**Mouse ileum five days after 9.25 Gy irradiation versus unirradiated, mutant genotype: oxidized phosphatidylethanolamines**

Ileum from mutant-genotype mice taken five days after 9.25 Gy of whole-body gamma irradiation was compared with ileum from unirradiated mutant mice, all perfused with saline before collection. The panel covers phosphatidylethanolamines carrying added oxygens, which form when lipoxygenases oxidize polyunsaturated PE during ferroptosis.

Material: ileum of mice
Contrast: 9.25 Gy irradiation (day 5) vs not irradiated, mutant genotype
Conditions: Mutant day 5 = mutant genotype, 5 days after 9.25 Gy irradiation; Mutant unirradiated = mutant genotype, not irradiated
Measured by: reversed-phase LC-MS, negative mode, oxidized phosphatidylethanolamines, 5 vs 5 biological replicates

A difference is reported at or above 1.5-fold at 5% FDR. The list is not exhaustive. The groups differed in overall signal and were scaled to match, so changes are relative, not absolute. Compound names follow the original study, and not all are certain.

Of 77 compounds tested, 6 were higher and 2 lower in “Mutant day 5” than in “Mutant unirradiated”.

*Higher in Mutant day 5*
PE 44:5;O3; 2.6-fold
PE 42:6;O3; 2.2-fold
PE 40:5;O; 1.9-fold
PE 44:7;O4; 1.7-fold
PE 44:6;O; 1.5-fold
PE 44:6;O4; 1.5-fold

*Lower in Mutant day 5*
PE 42:9;O4; 2.8-fold
PE 40:6;O4; 2.3-fold

The trioxygenated species PE 44:5;O3 and PE 42:6;O3 lead the increases. Two tetraoxygenated species, PE 42:9;O4 and PE 40:6;O4, fall, so not every heavily oxidized form accumulates.